# COX5B, Cytochrome c oxidase subunit 5B, isoform A, Drosophila melanogaster [Q9VMB9]

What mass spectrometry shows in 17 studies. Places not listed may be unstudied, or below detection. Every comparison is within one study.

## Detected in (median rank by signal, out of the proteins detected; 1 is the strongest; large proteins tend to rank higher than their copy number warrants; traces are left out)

flight muscle: no. 76 of 2200 (1 study)
head: no. 220 of 5300 (3 studies, 49 to 350)
whole body: no. 330 of 4300 (2 studies, 55 to 610)
larva: no. 580 of 5100 (2 studies, 100 to 1100)
prepupa: no. 690 of 6900 (1 study)
testis: no. 700 of 5700 (1 study)
embryo: no. 480 of 1600 (1 study)
midgut: no. 680 of 1400 (3 studies, 540 to 710)

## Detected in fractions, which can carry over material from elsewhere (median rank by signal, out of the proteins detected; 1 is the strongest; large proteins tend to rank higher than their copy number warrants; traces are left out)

brain, mitochondria: no. 120 of 2000 (1 study)
embryo, nucleus: no. 260 of 3600 (1 study)
Kc167 cells, nucleus: no. 280 of 3600 (1 study)
L2-4 cells, membranes: no. 390 of 3900 (1 study)
L2-4 cells, final pellet: no. 380 of 3300 (1 study)
L2-4 cells, soluble nuclear extract: no. 1100 of 3800 (1 study)

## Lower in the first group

POLγ exonuclease-deficient mtDNA mutator vs tamas wild-type control, in fat body of third instar Drosophila melanogaster larvae: 1.9-fold (n=4)
salm knockdown vs wild type, in indirect flight muscles of adult Drosophila melanogaster: 2.6-fold (n=2)
POLγ exonuclease-deficient mtDNA mutator vs tamas wild-type control, in whole third instar Drosophila melanogaster larvae: 2-fold (n=4)
Lsp2 knockdown vs control, in Drosophila melanogaster prepupae: 1.9-fold (n=6)

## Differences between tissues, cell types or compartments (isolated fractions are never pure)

jump muscle vs flight muscle, in Drosophila melanogaster: 7.9-fold lower (n=2)